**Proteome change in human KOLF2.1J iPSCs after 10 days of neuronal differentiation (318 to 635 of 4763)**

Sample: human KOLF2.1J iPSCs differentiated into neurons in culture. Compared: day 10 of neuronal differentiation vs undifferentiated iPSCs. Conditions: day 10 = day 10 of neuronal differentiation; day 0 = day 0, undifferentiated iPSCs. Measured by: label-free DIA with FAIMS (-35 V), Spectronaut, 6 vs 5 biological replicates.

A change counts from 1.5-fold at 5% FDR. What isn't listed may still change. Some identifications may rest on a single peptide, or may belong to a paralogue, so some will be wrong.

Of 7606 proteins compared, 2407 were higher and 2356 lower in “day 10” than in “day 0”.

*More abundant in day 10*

| Symbol | Protein | Fold change | Replicates agreeing |
| --- | --- | --- | --- |
| NEFM | Neurofilament medium polypeptide | 52-fold | 6/6 |
| DPYSL4 | Dihydropyrimidinase-related protein 4 | 51-fold | 6/6 |
| DPYS | Dihydropyrimidinase | 51-fold | 6/6 |
| DNAJC6 | Auxilin | 51-fold | 6/6 |
| NRCAM | Neuronal cell adhesion molecule | 50-fold | 6/6 |
| GDAP1L1 | Ganglioside-induced differentiation-associated protein 1-like 1 | 50-fold | 6/6 |
| ASIC1 | Acid-sensing ion channel 1 | 48-fold | 6/6 |
| GPC2 | Glypican-2 | 46-fold | 6/6 |
| RTN1 | Reticulon-1 | 46-fold | 6/6 |
| PITPNM2 | Membrane-associated phosphatidylinositol transfer protein 2 | 45-fold | 6/6 |
| H1-0 | Histone H1.0 | 45-fold | 6/6 |
| GRM2 | Metabotropic glutamate receptor 2 | 44-fold | 6/6 |
| GNAZ | Guanine nucleotide-binding protein G(z) subunit alpha | 43-fold | 6/6 |
| TMEM163 | Transmembrane protein 163 | 42-fold | 6/6 |
| ARHGAP9 | Rho GTPase-activating protein 9 | 41-fold | 5/5 |
| MAP2 | Microtubule-associated protein 2 | 40-fold | 6/6 |
| TANC2 | Protein TANC2 | 40-fold | 6/6 |
| STX1A | Syntaxin-1A | 40-fold | 6/6 |
| NDRG4 | NDRG family member 4 | 40-fold | 6/6 |
| CBARP | Voltage-dependent calcium channel beta subunit-associated regulatory protein | 40-fold | 6/6 |
| CLEC2A | C-type lectin domain family 2 member A | 39-fold | 6/6 |
| STX1B | Syntaxin-1B | 39-fold | 6/6 |
| PCDHGB6 | Protocadherin gamma-B6 | 37-fold | 6/6 |
| ATP8A1 | Phospholipid-transporting ATPase IA | 36-fold | 6/6 |
| ATAT1 | Alpha-tubulin N-acetyltransferase 1 | 35-fold | 6/6 |
| MAP6 | Microtubule-associated protein 6 | 35-fold | 6/6 |
| NKAIN1 | Sodium/potassium-transporting ATPase subunit beta-1-interacting protein 1 | 34-fold | 6/6 |
| GABBR1 | Gamma-aminobutyric acid type B receptor subunit 1 | 34-fold | 6/6 |
| SYNJ1 | Synaptojanin-1 | 34-fold | 6/6 |
| L1CAM | Neural cell adhesion molecule L1 | 33-fold | 6/6 |
| DISP2 | Protein dispatched homolog 2 | 33-fold | 6/6 |
| CD99L2 | CD99 antigen-like protein 2 | 33-fold | 6/6 |
| PCDH9 | Protocadherin-9 | 32-fold | 6/6 |
| NFASC | Neurofascin | 31-fold | 6/6 |
| WDR47 | WD repeat-containing protein 47 | 31-fold | 6/6 |
| PLXNA2 | Plexin-A2 | 31-fold | 6/6 |
| LRFN1 | Leucine-rich repeat and fibronectin type III domain-containing protein 1 | 30-fold | 6/6 |
| STEAP3 | Metalloreductase STEAP3 | 30-fold | 6/6 |
| SPOCK1 | Testican-1 | 30-fold | 6/6 |
| ANK2 | Ankyrin 2 | 30-fold | 6/6 |
| CNTN1 | Contactin-1 | 30-fold | 6/6 |
| TAF7 | Transcription initiation factor TFIID subunit 7 | 29-fold | 5/5 |
| SYT7 | Synaptotagmin-7 | 28-fold | 6/6 |
| THBS3 | Thrombospondin-3 | 28-fold | 6/6 |
| SYP | Synaptophysin | 26-fold | 6/6 |
| PPP2R5B | Serine/threonine-protein phosphatase 2A 56 kDa regulatory subunit beta isoform | 26-fold | 6/6 |
| RIPOR1 | Rho family-interacting cell polarization regulator 1 | 26-fold | 6/6 |
| MRAS | Ras-related protein M-Ras | 26-fold | 6/6 |
| SARM1 | NAD(+) hydrolase SARM1 | 25-fold | 6/6 |
| NRXN2 | Neurexin-2 | 25-fold | 6/6 |
| CTNNA2 | Catenin alpha-2 | 25-fold | 6/6 |
| PCBP4 | Poly(rC)-binding protein 4 | 25-fold | 6/6 |
| PRPH | Peripherin | 25-fold | 6/6 |
| RAB38 | Ras-related protein Rab-38 | 25-fold | 2/2 |
| HOMER3 | Homer protein homolog 3 | 25-fold | 6/6 |
| CNTFR | Ciliary neurotrophic factor receptor subunit alpha | 25-fold | 6/6 |
| NACAD | NAC-alpha domain-containing protein 1 | 24-fold | 6/6 |
| SEPTIN5 | Septin-5 | 24-fold | 6/6 |
| CPEB3 | Cytoplasmic polyadenylation element-binding protein 3 | 24-fold | 6/6 |
| MDGA1 | MAM domain-containing glycosylphosphatidylinositol anchor protein 1 | 23-fold | 6/6 |
| MVB12B | Multivesicular body subunit 12B | 23-fold | 6/6 |
| DLL3 | Delta-like protein 3 | 23-fold | 6/6 |
| ELAVL2 | ELAV-like protein 2 | 23-fold | 6/6 |
| KCNB2 | Potassium voltage-gated channel subfamily B member 2 | 23-fold | 6/6 |
| EPB41L3 | Band 4.1-like protein 3 | 23-fold | 6/6 |
| ATL1 | Atlastin-1 | 23-fold | 6/6 |
| PEX5L | PEX5-related protein | 22-fold | 6/6 |
| KDM6B | Lysine-specific demethylase 6B | 22-fold | 6/6 |
| LSAMP | Limbic system-associated membrane protein | 22-fold | 6/6 |
| ARHGAP11A | Rho GTPase-activating protein 11A | 21-fold | 6/6 |
| EPHA5 | Ephrin type-A receptor 5 | 21-fold | 6/6 |
| CTNND2 | Catenin delta-2 | 21-fold | 6/6 |
| RAB31 | Ras-related protein Rab-31 | 21-fold | 6/6 |
| CLCN4 | H(+)/Cl(-) exchange transporter 4 | 21-fold | 5/5 |
| SPOCK3 | Testican-3 | 21-fold | 6/6 |
| ALCAM | CD166 antigen | 21-fold | 6/6 |
| FBLL1 | RNA 2'-O-methyltransferase FBLL1 | 21-fold | 6/6 |
| ANO8 | Anoctamin-8 | 21-fold | 6/6 |
| CADM1 | Cell adhesion molecule 1 | 21-fold | 6/6 |
| MAP1A | Microtubule-associated protein 1A | 21-fold | 6/6 |
| ADGRL3 | Adhesion G protein-coupled receptor L3 | 20-fold | 6/6 |

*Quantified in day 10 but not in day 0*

| Gene name | Protein | Replicates detected |
| --- | --- | --- |
| NPTX2 | Neuronal pentraxin-2 | 6/6 |
| GABBR2 | Gamma-aminobutyric acid type B receptor subunit 2 | 6/6 |
| NKAIN3 | Sodium/potassium-transporting ATPase subunit beta-1-interacting protein 3 | 5/6 |
| STUM | Protein stum homolog | 6/6 |
| SMPD3 | Sphingomyelin phosphodiesterase 3 | 5/6 |
| APC2 | Adenomatous polyposis coli protein 2 | 6/6 |
| MYT1 | Myelin transcription factor 1 | 6/6 |
| CRYBA1 | Beta-crystallin A3 | 6/6 |
| PRMT8 | Protein arginine N-methyltransferase 8 | 6/6 |
| MAP1LC3A | Microtubule-associated protein 1 light chain 3 alpha | 6/6 |
| PPP1R3E | Protein phosphatase 1 regulatory subunit 3E | 6/6 |
| NYAP1 | Neuronal tyrosine-phosphorylated phosphoinositide-3-kinase adapter 1 | 6/6 |
| FBXL7 | F-box/LRR-repeat protein 7 | 5/6 |
| KCNH7 | Voltage-gated inwardly rectifying potassium channel KCNH7 | 6/6 |
| CAPN10 | Calpain-10 | 5/6 |
| ARL10 | ADP-ribosylation factor-like protein 10 | 6/6 |
| ARHGEF25 | Rho guanine nucleotide exchange factor 25 | 5/6 |
| CNTN5 | Contactin-5 | 5/6 |
| MAB21L1/MAB21L2 | Putative nucleotidyltransferase MAB21L1 | 5/6 |
| GPR155 | Lysosomal cholesterol signaling protein | 5/6 |
| GALR1 | Galanin receptor type 1 | 6/6 |
| FRMD3 | FERM domain-containing protein 3 | 6/6 |
| DACT3 | Dapper homolog 3 | 6/6 |
| MEGF9 | Multiple epidermal growth factor-like domains protein 9 | 6/6 |
| POMT1 | Protein O-mannosyl-transferase 1 | 6/6 |
| GDPD5 | Glycerophosphodiester phosphodiesterase domain-containing protein 5 | 6/6 |
| PTPRN | Receptor-type tyrosine-protein phosphatase-like N | 6/6 |
| AMIGO1 | Amphoterin-induced protein 1 | 6/6 |
| AMER3 | APC membrane recruitment protein 3 | 6/6 |
| FANCM | Fanconi anemia group M protein | 6/6 |
| NIPA1 | Magnesium transporter NIPA1 | 6/6 |
| UPB1 | Beta-ureidopropionase | 6/6 |
| PTGS1 | Prostaglandin G/H synthase 1 | 5/6 |
| ADCY1 | Adenylate cyclase type 1 | 6/6 |
| MMP24 | Matrix metalloproteinase-24 | 5/6 |
| MOSPD3 | Motile sperm domain-containing protein 3 | 6/6 |
| VPS9D1 | VPS9 domain-containing protein 1 | 6/6 |
| IGSF9B | Protein turtle homolog B | 6/6 |
| KIF26B | Kinesin-like protein KIF26B | 5/6 |
| LHX4 | LIM/homeobox protein Lhx4 | 6/6 |
| NEFH | Neurofilament heavy polypeptide | 6/6 |
| ACHE | Acetylcholinesterase | 5/6 |
| ANKS1B | Ankyrin repeat and sterile alpha motif domain-containing protein 1B | 6/6 |
| HYCC2 | Hyccin 2 | 5/6 |
| RGS8 | Regulator of G-protein signaling 8 | 6/6 |
| MTUS2 | Microtubule-associated tumor suppressor candidate 2 | 6/6 |
| CPEB2 | Cytoplasmic polyadenylation element-binding protein 2 | 5/6 |
| EIF4E3 | Eukaryotic translation initiation factor 4E type 3 | 5/6 |
| MYO16 | Unconventional myosin-XVI | 6/6 |
| CDH11 | Cadherin-11 | 6/6 |
| GDNF | Glial cell line-derived neurotrophic factor | 6/6 |
| KCNB1 | Potassium voltage-gated channel subfamily B member 1 | 6/6 |
| PCDH19 | Protocadherin-19 | 6/6 |
| FAM20C | Extracellular serine/threonine protein kinase FAM20C | 6/6 |
| ICA1L | Islet cell autoantigen 1-like protein | 6/6 |
| RAPGEF4 | Rap guanine nucleotide exchange factor 4 | 5/6 |
| CRPPA | D-ribitol-5-phosphate cytidylyltransferase | 6/6 |
| ZHX1 | Zinc fingers and homeoboxes protein 1 | 6/6 |
| INAFM1 | Putative transmembrane protein INAFM1 | 6/6 |
| ME3 | NADP-dependent malic enzyme, mitochondrial | 6/6 |
| KLHDC8A | Kelch domain-containing protein 8A | 6/6 |
| CCSER1 | Serine-rich coiled-coil domain-containing protein 1 | 6/6 |
| JAM2 | Junctional adhesion molecule B | 5/6 |
| GBA3 | Cytosolic beta-glucosidase | 6/6 |
| PIK3R3 | Phosphatidylinositol 3-kinase regulatory subunit gamma | 5/6 |
| PNMA8C | Paraneoplastic antigen-like protein 8C | 6/6 |
| TMCC3 | Transmembrane and coiled-coil domain protein 3 | 5/6 |
| SLC35E2B | Solute carrier family 35 member E2B | 5/6 |
| NTRK1 | High affinity nerve growth factor receptor | 5/6 |
| CPNE7 | Copine-7 | 6/6 |
| HAPLN1 | Hyaluronan and proteoglycan link protein 1 | 6/6 |
| GRK3 | G protein-coupled receptor kinase 3 | 5/6 |
| SLC22A23 | Solute carrier family 22 member 23 | 6/6 |
| AKAP6 | A-kinase anchor protein 6 | 5/6 |
| DDIT4 | DNA damage-inducible transcript 4 protein | 5/6 |
| TMEM74 | Transmembrane protein 74 | 6/6 |
| LMOD1 | Leiomodin-1 | 6/6 |

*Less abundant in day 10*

| Symbol | Protein | Fold change | Replicates agreeing |
| --- | --- | --- | --- |
| ZNF483 | Zinc finger protein 483 | 15-fold | 5/5 |
| ITGB5 | Integrin beta-5 | 15-fold | 3/3 |
| COMMD7 | COMM domain-containing protein 7 | 15-fold | 5/5 |
| KRT19 | Keratin, type I cytoskeletal 19 | 15-fold | 6/6 |
| LAMA1 | Laminin subunit alpha-1 | 14-fold | 4/4 |
| RBM8A | RNA-binding protein 8A | 14-fold | 2/2 |
| FBLIM1 | Filamin-binding LIM protein 1 | 14-fold | 5/5 |
| HK2 | Hexokinase-2 | 14-fold | 6/6 |
| L1RE1 | LINE-1 retrotransposable element ORF1 protein | 14-fold | 3/3 |
| RIF1 | Telomere-associated protein RIF1 | 14-fold | 6/6 |
| LIG1 | DNA ligase 1 | 14-fold | 6/6 |
| AURKB | Aurora kinase B | 14-fold | 5/5 |
| UBE2S | Ubiquitin-conjugating enzyme E2 S | 14-fold | 6/6 |
| PDLIM1 | PDZ and LIM domain protein 1 | 14-fold | 5/5 |
| IQGAP1 | Ras GTPase-activating-like protein IQGAP1 | 14-fold | 6/6 |
| PTGIS | Prostacyclin synthase | 13-fold | 6/6 |
| UTP3 | Something about silencing protein 10 | 13-fold | 6/6 |
| NCAPG | Condensin complex subunit 3 | 13-fold | 6/6 |
| BUB1 | Mitotic checkpoint serine/threonine-protein kinase BUB1 | 13-fold | 3/3 |
| GPATCH4 | G patch domain-containing protein 4 | 13-fold | 6/6 |
| KRT18 | Keratin, type I cytoskeletal 18 | 13-fold | 6/6 |
| ZNF106 | Zinc finger protein 106 | 13-fold | 5/5 |
| HLA-C | HLA class I histocompatibility antigen, C alpha chain | 13-fold | 6/6 |
| KIF22 | Kinesin-like protein KIF22 | 13-fold | 6/6 |
| ITGA2 | Integrin alpha-2 | 13-fold | 2/2 |
| PRMT2 | Protein arginine N-methyltransferase 2 | 13-fold | 6/6 |
| TATDN1 | Deoxyribonuclease TATDN1 | 13-fold | 6/6 |
| NID2 | Nidogen-2 | 13-fold | 6/6 |
| HMOX1 | Heme oxygenase 1 | 12-fold | 6/6 |
| TYMS | Thymidylate synthase | 12-fold | 6/6 |
| C6orf132 | Uncharacterized protein C6orf132 | 12-fold | 2/2 |
| VWA1 | von Willebrand factor A domain-containing protein 1 | 12-fold | 2/2 |
| ALPL | Alkaline phosphatase, tissue-nonspecific isozyme | 12-fold | 6/6 |
| ITPR3 | Inositol 1,4,5-trisphosphate-gated calcium channel ITPR3 | 12-fold | 2/2 |
| KRT8 | Keratin, type II cytoskeletal 8 | 12-fold | 6/6 |
| PLS3 | Plastin-3 | 12-fold | 6/6 |
| SCMH1 | Polycomb protein SCMH1 | 12-fold | 4/4 |
| PCDH10 | Protocadherin-10 | 11-fold | 6/6 |
| LMCD1 | LIM and cysteine-rich domains protein 1 | 11-fold | 5/5 |
| SDC1 | Syndecan-1 | 11-fold | 3/3 |
| TLN1 | Talin-1 | 11-fold | 6/6 |
| GALNT7 | N-acetylgalactosaminyltransferase 7 | 11-fold | 6/6 |
| UBE2T | Ubiquitin-conjugating enzyme E2 T | 11-fold | 6/6 |
| TMT1A | Thiol S-methyltransferase TMT1A | 11-fold | 6/6 |
| NEDD1 | Protein NEDD1 | 11-fold | 6/6 |
| KIAA1671 | Uncharacterized protein KIAA1671 | 11-fold | 4/4 |
| MAML1 | Mastermind-like protein 1 | 11-fold | 2/2 |
| JADE1 | Protein Jade-1 | 11-fold | 6/6 |
| KIFC1 | Kinesin-like protein KIFC1 | 11-fold | 6/6 |
| PDE5A | cGMP-specific 3',5'-cyclic phosphodiesterase | 11-fold | 4/5 |
| ZHX2 | Zinc fingers and homeoboxes protein 2 | 11-fold | 3/3 |
| PPAN | Suppressor of SWI4 1 homolog | 11-fold | 3/3 |
| ERI1 | 3'-5' exoribonuclease 1 | 10-fold | 2/2 |
| INF2 | Inverted formin-2 | 10-fold | 6/6 |
| NQO1 | NAD(P)H dehydrogenase [quinone] 1 | 10-fold | 6/6 |
| TRIP10 | Thyroid hormone receptor interactor 10 | 10-fold | 6/6 |
| SCAND3 | SCAN domain-containing protein 3 | 10-fold | 5/5 |
| EIF2D | Eukaryotic translation initiation factor 2D | 9.9-fold | 3/3 |
| MYO9B | Unconventional myosin-IXb | 9.9-fold | 6/6 |
| NCAPD2 | Condensin complex subunit 1 | 9.9-fold | 6/6 |
| SH3BP1 | SH3 domain-binding protein 1 | 9.9-fold | 6/6 |
| ENPP1 | Ectonucleotide pyrophosphatase/phosphodiesterase family member 1 | 9.8-fold | 6/6 |
| DNMT3A | DNA (cytosine-5)-methyltransferase 3A | 9.8-fold | 6/6 |
| PPFIBP1 | Liprin-beta-1 | 9.8-fold | 6/6 |
| ERBB2 | Receptor tyrosine-protein kinase erbB-2 | 9.7-fold | 4/4 |
| TNIK | TRAF2 and NCK-interacting protein kinase | 9.5-fold | 6/6 |
| KIAA1143 | Uncharacterized protein KIAA1143 | 9.5-fold | 5/5 |
| FZD7 | Frizzled-7 | 9.4-fold | 4/4 |
| COL18A1 | Collagen alpha-1(XVIII) chain | 9.3-fold | 3/3 |
| FANCD2 | Fanconi anemia group D2 protein | 9.2-fold | 6/6 |
| IQGAP3 | Ras GTPase-activating-like protein IQGAP3 | 9.2-fold | 4/4 |
| EPPK1 | Epiplakin | 9.2-fold | 6/6 |
| MAD2L1 | Mitotic spindle assembly checkpoint protein MAD2A | 9.1-fold | 6/6 |
| POLA2 | DNA polymerase alpha subunit B | 9-fold | 3/3 |
| COL14A1 | Collagen alpha-1(XIV) chain | 8.9-fold | 2/2 |
| SLC7A3 | Cationic amino acid transporter 3 | 8.9-fold | 5/5 |
| RAB34 | Ras-related protein Rab-34 | 8.9-fold | 6/6 |
| NT5DC1 | 5'-nucleotidase domain-containing protein 1 | 8.9-fold | 6/6 |
| POLA1 | DNA polymerase alpha catalytic subunit | 8.9-fold | 6/6 |
| NOPCHAP1 | NOP protein chaperone 1 | 8.9-fold | 6/6 |

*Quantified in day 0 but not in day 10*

| Symbol | Description | Replicates detected |
| --- | --- | --- |
| EMB | Embigin | 5/5 |
| TRIM56 | E3 ubiquitin-protein ligase TRIM56 | 5/5 |
| SLC7A6OS | Probable RNA polymerase II nuclear localization protein SLC7A6OS | 5/5 |
| RAVER2 | Ribonucleoprotein PTB-binding 2 | 5/5 |
| GINS4 | DNA replication complex GINS protein SLD5 | 5/5 |
| PLA2G3 | Group 3 secretory phospholipase A2 | 5/5 |
| MIS18A | Protein Mis18-alpha | 5/5 |
| FOXO1 | Forkhead box protein O1 | 5/5 |
| AMD1 | S-adenosylmethionine decarboxylase proenzyme | 5/5 |
| CDC25A | M-phase inducer phosphatase 1 | 5/5 |
| AMMECR1 | Nuclear protein AMMECR1 | 5/5 |
| GLI2 | Zinc finger protein GLI2 | 5/5 |
| TMA7 | Translation machinery-associated protein 7 | 5/5 |
| BAIAP2L1 | BAR/IMD domain-containing adapter protein 2-like 1 | 5/5 |
| MND1 | Meiotic nuclear division protein 1 homolog | 5/5 |
| ZBTB24 | Zinc finger and BTB domain-containing protein 24 | 4/5 |
| LTBP1 | Latent-transforming growth factor beta-binding protein 1 | 5/5 |
| PLSCR1 | Phospholipid scramblase 1 | 5/5 |
| B3GNT7 | UDP-GlcNAc:betaGal beta-1,3-N-acetylglucosaminyltransferase 7 | 5/5 |
| WEE1 | Wee1-like protein kinase | 5/5 |
| CHAF1B | Chromatin assembly factor 1 subunit B | 5/5 |
| MFAP2 | Microfibrillar-associated protein 2 | 5/5 |
| RAB27A | Ras-related protein Rab-27A | 5/5 |
| MCM10 | Protein MCM10 homolog | 5/5 |
| CLSPN | Claspin | 5/5 |
| SIGIRR | Single Ig IL-1-related receptor | 5/5 |
| SCNN1A | Epithelial sodium channel subunit alpha | 4/5 |
| XYLT2 | Xylosyltransferase 2 | 5/5 |
| ARHGAP19 | Rho GTPase-activating protein 19 | 5/5 |
| TFPI2 | Tissue factor pathway inhibitor 2 | 5/5 |
| WRAP73 | WD repeat-containing protein WRAP73 | 5/5 |
| TAPBP | Tapasin | 5/5 |
| APOL2 | Apolipoprotein L2 | 5/5 |
| STYX | Serine/threonine/tyrosine-interacting protein | 5/5 |
| IDO1 | Indoleamine 2,3-dioxygenase 1 | 5/5 |
| CDC20 | Cell division cycle protein 20 homolog | 5/5 |
| SPC25 | Kinetochore protein Spc25 | 5/5 |
| EGFL7 | Epidermal growth factor-like protein 7 | 5/5 |
| SEC14L4 | SEC14-like protein 4 | 5/5 |
| CXorf38 | Uncharacterized protein CXorf38 | 4/5 |
| NACC2 | Nucleus accumbens-associated protein 2 | 5/5 |
| TNIP1 | TNFAIP3-interacting protein 1 | 5/5 |
| PLEKHG4B | Pleckstrin homology domain-containing family G member 4B | 5/5 |
| ZC3H8 | Zinc finger CCCH domain-containing protein 8 | 5/5 |
| PRKCQ | Protein kinase C theta type | 5/5 |
| TM7SF3 | Transmembrane 7 superfamily member 3 | 5/5 |
| HJURP | Holliday junction recognition protein | 5/5 |
| RIMKLB | Beta-citrylglutamate synthase B | 5/5 |
| ATF7-NPFF | ATF7-NPFF readthrough | 5/5 |
| SP1 | Transcription factor Sp1 | 5/5 |
| PHETA2 | Sesquipedalian-2 | 5/5 |
| PALS1 | Protein PALS1 | 5/5 |
| SLC7A2 | Cationic amino acid transporter 2 | 5/5 |
| CCDC77 | Coiled-coil domain-containing protein 77 | 5/5 |
| PLCG2 | 1-phosphatidylinositol 4,5-bisphosphate phosphodiesterase gamma-2 | 5/5 |
| LEFTY2/LEFTY1 | Left-right determination factor 2 | 5/5 |
| TFAP4 | Transcription factor AP-4 | 5/5 |
| MRFAP1L1/MRFAP1 | MORF4 family-associated protein 1-like 1 | 5/5 |
| SLFN13 | Schlafen family member 13 | 5/5 |
| ARHGAP18 | Rho GTPase-activating protein 18 | 5/5 |
| IRF6 | Interferon regulatory factor 6 | 5/5 |
| USP36 | Ubiquitin carboxyl-terminal hydrolase 36 | 5/5 |
| ZFP36L2 | mRNA decay activator protein ZFP36L2 | 5/5 |
| RBMS2 | RNA-binding motif, single-stranded-interacting protein 2 | 5/5 |
| RAD51 | DNA repair protein RAD51 homolog 1 | 5/5 |
| SNAP23 | Synaptosomal-associated protein 23 | 5/5 |
| CENPK | Centromere protein K | 5/5 |
| CDC7 | Cell division cycle 7-related protein kinase | 5/5 |
| GPR143 | G-protein coupled receptor 143 | 5/5 |
| CPNE8 | Copine-8 | 5/5 |
| STAP2 | Signal-transducing adaptor protein 2 | 5/5 |
| AKR1C3 | Aldo-keto reductase family 1 member C3 | 5/5 |
| ZNF589 | Zinc finger protein 589 | 5/5 |
| LRP4 | Low-density lipoprotein receptor-related protein 4 | 5/5 |
| CHRAC1 | Chromatin accessibility complex protein 1 | 5/5 |
| TRIML2 | Probable E3 ubiquitin-protein ligase TRIML2 | 5/5 |
| ESCO2 | N-acetyltransferase ESCO2 | 5/5 |
| PKNOX1 | Homeobox protein PKNOX1 | 5/5 |
| PDLIM2 | PDZ and LIM domain protein 2 | 5/5 |
| ADPRH | ADP-ribosylhydrolase ARH1 | 5/5 |